Gallus gallus MTA1, Uncharacterized protein

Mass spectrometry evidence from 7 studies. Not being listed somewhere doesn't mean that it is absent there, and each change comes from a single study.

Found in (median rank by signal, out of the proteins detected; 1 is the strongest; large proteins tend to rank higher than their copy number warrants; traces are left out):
- midbrain	no. 880 of 5800 (1 study)
- bursa of Fabricius (Gallus gallus with Reticuloendotheliosis virus)	no. 1100 of 5600 (1 study)
- DT40 cells	no. 1300 of 5100 (2 studies, 940 to 1700)
- chondrogenic micromass culture	no. 1500 of 5900 (1 study)
- brain	no. 1600 of 6300 (1 study)

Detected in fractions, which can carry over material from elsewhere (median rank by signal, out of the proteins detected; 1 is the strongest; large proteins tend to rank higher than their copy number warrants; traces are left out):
- DT40 cells, chromatin	no. 490 of 4200 (1 study)

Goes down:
- chondrogenic micromass cultures from chicken embryonic limb bud chondroprogenitor cells; day 15 vs day 1 of chondrogenic culture: 3.8× (n=3)
- chondrogenic micromass cultures from chicken embryonic limb bud chondroprogenitor cells; day 6 vs day 1 of chondrogenic culture: 3.5× (n=3)

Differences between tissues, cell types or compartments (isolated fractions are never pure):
- Gallus gallus embryo cells; migrasomes (collagen) vs cell body: 1.9× lower (n=3)
- Gallus gallus embryo cells; migrasomes (trypsin) vs cell body: 2× lower (n=2)